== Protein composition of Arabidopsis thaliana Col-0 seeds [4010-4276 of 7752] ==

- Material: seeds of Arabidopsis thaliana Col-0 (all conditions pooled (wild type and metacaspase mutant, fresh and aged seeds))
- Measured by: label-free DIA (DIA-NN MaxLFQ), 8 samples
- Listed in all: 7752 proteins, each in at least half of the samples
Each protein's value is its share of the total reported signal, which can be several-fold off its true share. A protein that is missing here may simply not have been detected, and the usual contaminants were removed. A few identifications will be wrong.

gene	protein	amount (ppm)	found_in
LPEAT1	Lysophospholipid acyltransferase LPEAT1	12	8/8
PTP1	Protein-tyrosine-phosphatase PTP1	12	8/8
SG1	protein SLOW GREEN 1, chloroplastic	12	8/8
CSU1	E3 ubiquitin-protein ligase CSU1	12	8/8
NEMP_B	Transmembrane protein (DUF2215)	12	8/8
TTL	Uric acid degradation bifunctional protein TTL	12	8/8
UGLYAH	(S)-ureidoglycine aminohydrolase	12	8/8
QQT2	GPN-loop GTPase QQT2	12	8/8
AMC4	Metacaspase-4	12	4/8
At3g22220	HAT transposon superfamily	12	8/8
At5g55135	Uncharacterized protein	12	8/8
XXT5	Probable xyloglucan 6-xylosyltransferase 5	12	8/8
ESP4	HEAT repeat-containing protein	12	8/8
PDS5E	Sister chromatid cohesion protein PDS5 homolog E	12	8/8
NUP85	Nuclear pore complex protein NUP85	12	8/8
CDKF-1	Cyclin-dependent kinase F-1	12	8/8
At1g14650	Probable splicing factor 3A subunit 1	12	8/8
APRF1	Protein ANTHESIS POMOTING FACTOR 1	12	8/8
At4g21660	Proline-rich spliceosome-associated (PSP) family protein	12	8/8
AP22.66	AT4g36960/C7A10_400	12	8/8
UGT71C3	UDP-glycosyltransferase 71C3	12	8/8
REIL1	Cytoplasmic 60S subunit biogenesis factor REI1 homolog 1	12	8/8
At4g20750	NAD(P)-binding Rossmann-fold superfamily protein	12	8/8
At1g02370	Pentatricopeptide repeat-containing protein At1g02370, mitochondrial	12	8/8
T8M16_80	AT3g56750/T8M16_80	12	8/8
At4g27250	NAD(P)-binding Rossmann-fold superfamily protein	12	8/8
CID12	Polyadenylate-binding protein-interacting protein 12	12	8/8
TRS130	Trafficking protein particle complex II-specific subunit 130 homolog	12	8/8
LWD1	WD repeat-containing protein LWD1	12	8/8
At3g15710	signal peptidase I	12	8/8
OXR3	TLD-domain containing nucleolar protein	12	8/8
At5g59470	Mannose-P-dolichol utilization defect 1 protein homolog 1	12	8/8
SCL30A	Serine/arginine-rich SC35-like splicing factor SCL30A	12	8/8
KEA3	K(+) efflux antiporter 3, chloroplastic	12	8/8
At1g71810	Uncharacterized aarF domain-containing protein kinase At1g71810, chloroplastic	12	8/8
KAS	3-oxoacyl-[acyl-carrier-protein] synthase, mitochondrial	12	8/8
At5g48380	Probably inactive leucine-rich repeat receptor-like protein kinase At5g48380	12	8/8
At1g27030	2-oxoadipate dioxygenase/decarboxylase	12	8/8
STR11	Rhodanese-like domain-containing protein 11, chloroplastic	12	8/8
At5g10460	At5g10460	12	8/8
At1g52320	Kinesin-like protein	12	8/8
MDH9.17	BRISC and BRCA1-A complex member 2	12	8/8
At5g41330	BTB/POZ domain-containing protein At5g41330	12	8/8
At4g06599	Ubiquitin-like domain-containing CTD phosphatase	12	8/8
At5g63260	Zinc finger CCCH domain-containing protein 67	12	8/8
PSB28	Photosystem II reaction center PSB28 protein, chloroplastic	12	8/8
F28O9.70	At3g57220	12	8/8
PNC1	Peroxisomal adenine nucleotide carrier 1	12	8/8
AHASS1	Acetolactate synthase small subunit 1, chloroplastic	12	8/8
UMK3	UMP-CMP kinase 3	12	8/8
CCZ1A	Vacuolar fusion protein CCZ1 homolog A	12	8/8
SAD2	Importin beta-like SAD2	12	8/8
At5g08100	Isoaspartyl peptidase/L-asparaginase 1	12	8/8
DRP1C	Phragmoplastin DRP1C	12	8/8
At2g03270	DNA helicase	12	8/8
MDK4.12	Cotton fiber expressed protein 1-like protein	12	8/8
At5g19750	Peroxisomal membrane 22 kDa (Mpv17/PMP22) family protein	12	8/8
BCA5	Beta carbonic anhydrase 5, chloroplastic	12	8/8
At4g18970	GDSL esterase/lipase At4g18970	12	8/8
TOM1	Tobamovirus multiplication protein 1	12	8/8
UPS4	Ureide permease 4	12	8/8
SCYL2B	SCY1-like protein 2 B	12	8/8
4CL2	4-coumarate--CoA ligase 2	12	8/8
At5g49980	Transport inhibitor response 1-like protein	12	8/8
RH35	DEAD-box ATP-dependent RNA helicase 35	12	8/8
At2g35440	Catalytic/ hydrolase	12	8/8
VIP1	Inositol hexakisphosphate and diphosphoinositol-pentakisphosphate kinase VIP1	12	8/8
At1g06650	1-aminocyclopropane-1-carboxylate oxidase homolog 3	12	8/8
At2g36360	Galactose oxidase/kelch repeat superfamily protein	12	8/8
At3g07180	GPI transamidase component PIG-S-like protein	12	8/8
AGT3	Alanine--glyoxylate aminotransferase 2 homolog 2, mitochondrial	12	8/8
UGT80B1	Sterol 3-beta-glucosyltransferase UGT80B1	12	8/8
At3g22980	Elongation factor-like 1	12	8/8
CGE2	GrpE protein homolog	12	8/8
At4g40050	Signal transducer, putative (DUF3550/UPF0682)	12	8/8
At4g29870	At4g29870	12	8/8
At3g07660	Flocculation protein (DUF1296)	12	8/8
AGLU1	Maltase	12	8/8
RAD23B	Ubiquitin receptor RAD23b	12	8/8
At5g58950	At5g58950	12	8/8
ATJ2	Chaperone protein dnaJ 2	12	8/8
At3g51130	PHAF1 protein At3g51130	12	8/8
At2g28680	Cupin family protein	12	8/8
RER1C	Protein RER1C	12	8/8
CML20	Probable calcium-binding protein CML20	12	8/8
At4g27680	26S proteasome regulatory particle chain RPT6-like protein	12	8/8
APUM3	Pumilio homolog 3	12	8/8
GATA	Glutamyl-tRNA(Gln) amidotransferase subunit A, chloroplastic/mitochondrial	12	8/8
At3g04490	Exportin-4	12	8/8
SMD3A	Small nuclear ribonucleoprotein SmD3a	12	8/8
MFL1	Protein MITOFERRINLIKE 1, chloroplastic	12	8/8
EMB1067	2'-phosphotransferase	12	8/8
At4g04180	P-loop containing nucleoside triphosphate hydrolases superfamily protein	12	8/8
At1g65560	Zinc-binding dehydrogenase family protein	12	8/8
RH5	DEAD-box ATP-dependent RNA helicase 5	12	8/8
MSRA1	Peptide methionine sulfoxide reductase A1	12	8/8
At1g43860	At1g43860	12	8/8
THY-2	Bifunctional dihydrofolate reductase-thymidylate synthase 2	12	8/8
LTPG7	Non-specific lipid transfer protein GPI-anchored 7	12	8/8
PPME1	Pectinesterase PPME1	12	6/8
HOS1	E3 ubiquitin-protein ligase HOS1	12	8/8
KELP	RNA polymerase II transcriptional coactivator KELP	12	8/8
AXL1	NEDD8-activating enzyme E1 regulatory subunit AXL	12	8/8
BI-1	Bax inhibitor 1	12	8/8
At2g44920	Thylakoid lumenal 15 kDa protein 1, chloroplastic	12	8/8
At4g32930	Uncharacterized protein	12	8/8
EGY3	Probable zinc metallopeptidase EGY3, chloroplastic	12	8/8
At5g42220	AT5g42220/K5J14_2	12	8/8
At2g04865	Protein MAIN-LIKE 2	12	8/8
HVA22K	HVA22-like protein k	12	8/8
TPS1	Alpha,alpha-trehalose-phosphate synthase [UDP-forming] 1	12	8/8
At4g36680	Small ribosomal subunit protein mL103 (rPPR7)	12	8/8
At1g76470	NAD(P)-binding Rossmann-fold superfamily protein	12	8/8
MAGL16	Alpha/beta-Hydrolases superfamily protein	12	8/8
ACBP5	Acyl-CoA-binding domain-containing protein 5	12	8/8
SCC3	Sister-chromatid cohesion protein 3	12	8/8
CXXS1	Thioredoxin-like protein CXXS1	12	8/8
MDAR4	Monodehydroascorbate reductase 4, peroxisomal	12	8/8
At3g60510	3-hydroxyisobutyryl-CoA hydrolase-like protein 1, mitochondrial	12	8/8
UGT84A3	UDP-glycosyltransferase 84A3	12	8/8
PPRD2	Polyprenal reductase 2	12	8/8
MZN1.11	2-oxoglutarate (2OG) and Fe(II)-dependent oxygenase superfamily protein	12	8/8
PHOT1	Phototropin-1	12	8/8
CRWN3	Protein CROWDED NUCLEI 3	12	8/8
PAT1H2	Protein PAT1 homolog 2	12	8/8
PNC2	Peroxisomal adenine nucleotide carrier 2	12	8/8
T2E22.4	AT3g12650/T2E22_103	12	8/8
F11F8_41	At3g09570	12	8/8
At1g50920	Nucleolar GTP-binding protein 1	12	8/8
SCPL45	Serine carboxypeptidase-like 45	12	8/8
EIF3B-2	Eukaryotic translation initiation factor 3 subunit B	12	8/8
RGLG2	E3 ubiquitin-protein ligase RGLG2	12	8/8
IWS1	Protein IWS1 homolog 1	12	8/8
RPA2B	Replication protein A 32 kDa subunit B	12	8/8
CW7	CW7	12	8/8
At4g33640	Costars family protein At4g33640	12	8/8
At3g18940	Proteasome assembly chaperone 2	12	8/8
MBS2	Protein METHYLENE BLUE SENSITIVITY 2	12	8/8
SCPL50	Serine carboxypeptidase-like 50	12	8/8
PGPS1	CDP-diacylglycerol--glycerol-3-phosphate 3-phosphatidyltransferase 1, chloroplastic/mitochondrial	12	8/8
RDP1	Ribosome assembly factor mrt4	12	8/8
ALG11	GDP-Man:Man(3)GlcNAc(2)-PP-Dol alpha-1,2-mannosyltransferase	12	8/8
CYP76C2	Cytochrome P450 76C2	12	8/8
ATG8A	Autophagy-related protein 8a	12	8/8
UGT73C4	UDP-glycosyltransferase 73C4	12	8/8
At1g49140	NADH dehydrogenase [ubiquinone] 1 beta subcomplex subunit 10-A	12	8/8
At1g44770	At1g44770	11	8/8
CWLP	Cell wall-plasma membrane linker protein	11	8/8
At5g65490	Protein ecdysoneless homolog	11	8/8
T19K24.3	Gb|AAC79135.1	11	8/8
SEC23C	Protein transport protein SEC23 C	11	8/8
At1g02020	Nitroreductase family protein	11	8/8
IPK	Isopentenyl phosphate kinase	11	8/8
UBA2A	UBP1-associated protein 2A	11	8/8
At5g09390	CD2-binding protein-like protein	11	8/8
LARP1B	La-related protein 1B	11	8/8
GTE3	Transcription factor GTE3, chloroplastic	11	8/8
VLN3	Villin-3	11	8/8
ERDJ2B	DnaJ protein ERDJ2B	11	8/8
RH46	DEAD-box ATP-dependent RNA helicase 46	11	8/8
HEME1	Uroporphyrinogen decarboxylase 1, chloroplastic	11	8/8
NUP54	Nuclear pore complex protein NUP54	11	8/8
VTE6	Protein VTE6, chloroplastic	11	8/8
QUA3	Probable pectin methyltransferase QUA3	11	8/8
NAA25	N-terminal acetyltransferase B complex auxiliary subunit NAA25	11	8/8
At3g09100	mRNA guanylyltransferase	11	8/8
HSP70-18	Heat shock 70 kDa protein 18	11	8/8
MVD2	Diphosphomevalonate decarboxylase MVD2, peroxisomal	11	8/8
At4g29360	Glucan endo-1,3-beta-glucosidase 12	11	8/8
COIL	Coilin	11	8/8
At2g19350	Expressed protein	11	8/8
AN	C-terminal binding protein AN	11	8/8
At4g33110	S-adenosyl-L-methionine-dependent methyltransferases superfamily protein	11	8/8
ATHIGD2	Hypoxia-responsive family protein	11	8/8
PNP2	Polyribonucleotide nucleotidyltransferase 2, mitochondrial	11	8/8
MADA4	At2g30530/T6B20.12	11	8/8
NUP160	Nuclear pore complex protein NUP160	11	8/8
CHLM	Magnesium protoporphyrin IX methyltransferase, chloroplastic	11	8/8
TPR8	Tetratricopeptide repeat (TPR)-like superfamily protein	11	8/8
RPL28	Large ribosomal subunit protein bL28c	11	8/8
At1g20970	Calponin-like domain protein	11	8/8
TIM23-2	Mitochondrial import inner membrane translocase subunit TIM23-2	11	8/8
TOL5	TOM1-like protein 5	11	8/8
DELTA-ADR	AP-3 complex subunit delta	11	8/8
OVA6	Proline--tRNA ligase, chloroplastic/mitochondrial	11	8/8
SAT2	Serine acetyltransferase 2	11	8/8
ARAD1	Probable arabinosyltransferase ARAD1	11	8/8
At3g18790	AT3G18790 protein	11	8/8
At3g25700	At3g25700	11	8/8
GSTF12	Glutathione S-transferase F12	11	8/8
At5g10810	Enhancer of rudimentary homolog	11	8/8
VIP6	Protein CTR9 homolog	11	8/8
PSD	Exportin-T	11	8/8
TGA2	Transcription factor TGA2	11	8/8
At3g60810	DUF1499 family protein	11	8/8
PUMP2	Mitochondrial uncoupling protein 2	11	8/8
PES	Pescadillo homolog	11	8/8
CAT4	Cationic amino acid transporter 4, vacuolar	11	8/8
PPD1	PsbP domain-containing protein 1, chloroplastic	11	8/8
NUDT2	Nudix hydrolase 2	11	8/8
RICE2	Protein RISC-INTERACTING CLEARING 3'-5' EXORIBONUCLEASE 2	11	8/8
PSAH1	Photosystem I reaction center subunit VI-1, chloroplastic	11	8/8
RH6	DEAD-box ATP-dependent RNA helicase 6	11	8/8
GFA2	Chaperone protein dnaJ GFA2, mitochondrial	11	8/8
SNL2	Paired amphipathic helix protein Sin3-like 2	11	8/8
FEY	Dehydrogenase/reductase SDR family member FEY	11	8/8
F24G16.140	Uncharacterized protein F24G16.140	11	8/8
T8K14.19	At1g79390	11	8/8
At1g30440	BTB/POZ domain-containing protein At1g30440	11	8/8
ADT3	Arogenate dehydratase 3, chloroplastic	11	8/8
QCT	Glutaminyl-peptide cyclotransferase	11	8/8
F20M13.200	Choline transporter-like protein	11	8/8
At4g26210	Copia-like retroelement pol polyprotein	11	8/8
APX6	Putative L-ascorbate peroxidase 6	11	8/8
At5g14430	Probable methyltransferase PMT9	11	8/8
U1A	U1 small nuclear ribonucleoprotein A	11	8/8
PYD2	Dihydropyrimidinase	11	8/8
At2g02400	NAD(P)-binding Rossmann-fold superfamily protein	11	8/8
LHCB2.2	Chlorophyll a-b binding protein 2.2, chloroplastic	11	8/8
At5g24010	Probable receptor-like protein kinase At5g24010	11	8/8
At2g27890	At2g27890	11	8/8
BPM4	BTB/POZ and MATH domain-containing protein 4	11	8/8
RPL3B	Large ribosomal subunit protein uL3m	11	8/8
TIF4A-3	Eukaryotic initiation factor 4A-3	11	8/8
ABCI8	Iron-sulfur cluster assembly SufBD family protein ABCI8, chloroplastic	11	8/8
BGLU46	Beta-glucosidase 46	11	8/8
FTSHI5	Probable inactive ATP-dependent zinc metalloprotease FTSHI 5, chloroplastic	11	8/8
At1g09740	Adenine nucleotide alpha hydrolases-like superfamily protein	11	8/8
NRPB9A	DNA-directed RNA polymerases II, IV and V subunit 9A	11	8/8
AL7	PHD finger protein ALFIN-LIKE 7	11	8/8
PVA13	Vesicle-associated protein 1-3	11	8/8
SGR1	Magnesium dechelatase SGR1, chloroplastic	11	8/8
DAO1	2-oxoglutarate-dependent dioxygenase DAO	11	8/8
GSA2	Glutamate-1-semialdehyde 2,1-aminomutase 2, chloroplastic	11	8/8
T7I23.21	At1g02260	11	8/8
MRH10.11	At5g44000	11	8/8
EPSPS	3-phosphoshikimate 1-carboxyvinyltransferase	11	8/8
CLPC2	Chaperone protein ClpC2, chloroplastic	11	8/8
MAEA	Protein MAEA homolog	11	8/8
At5g48790	AT5g48790/K24G6_12	11	8/8
EREL1	PX domain-containing protein EREL1	11	8/8
ycf2-A	Protein Ycf2	11	8/8
CCS	Copper chaperone for superoxide dismutase, chloroplastic/cytosolic	11	8/8
At1g02475	Polyketide cyclase/dehydrase and lipid transport superfamily protein	11	8/8
ATL6	E3 ubiquitin-protein ligase ATL6	11	8/8
At2g42710	Large ribosomal subunit protein uL1c	11	8/8
At5g14910	AT5g14910/F2G14_30	11	8/8
SOQ1	Protein SUPPRESSOR OF QUENCHING 1, chloroplastic	11	8/8
EIF4B3	Eukaryotic translation initiation factor 4B3	11	8/8
At3g28700	Protein arginine methyltransferase NDUFAF7	11	8/8
B'BETA	Serine/threonine protein phosphatase 2A 57 kDa regulatory subunit B' beta isoform	11	8/8
NUP43	Nuclear pore complex protein NUP43	11	8/8
RRP5	rRNA biogenesis protein RRP5	11	8/8
At4g23670	AT4G23670 protein	11	8/8
RNL	tRNA ligase 1	11	8/8
OSCA2.3	Hyperosmolality-gated Ca2+ permeable channel 2.3	11	8/8
At5g52410	Oxidoreductase/transition metal ion-binding protein	11	8/8
OXR5	TLD-domain containing nucleolar protein	11	8/8
RPP2D	Large ribosomal subunit protein P2w	11	8/8
ARD4	Acireductone dioxygenase 4	11	8/8
At4g04200	Signal peptidase complex subunit 2	11	8/8
EHD1	EH domain-containing protein 1	11	8/8
FZL	Probable transmembrane GTPase FZO-like, chloroplastic	11	8/8
AKHSDH2	Bifunctional aspartokinase/homoserine dehydrogenase 2, chloroplastic	11	8/8
CYP26-2	Peptidyl-prolyl cis-trans isomerase CYP26-2, chloroplastic	11	8/8
HO1	Heme oxygenase 1, chloroplastic	11	8/8
At2g42975	Myosin-G heavy chain-like protein	11	8/8